# Sus scrofa IKZF3, IKAROS family zinc finger 3 [F1RX95]

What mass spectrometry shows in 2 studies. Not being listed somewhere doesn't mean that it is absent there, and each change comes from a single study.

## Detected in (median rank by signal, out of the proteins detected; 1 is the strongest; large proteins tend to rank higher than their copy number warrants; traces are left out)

  jejunum — #1800 of 3500 (1 study)
  peripheral blood mononuclear cells — #1700 of 2800 (1 study)
  ileum — #2000 of 3300 (1 study)
  duodenum — #2100 of 3500 (1 study)
  proximal colon — #2100 of 3500 (1 study)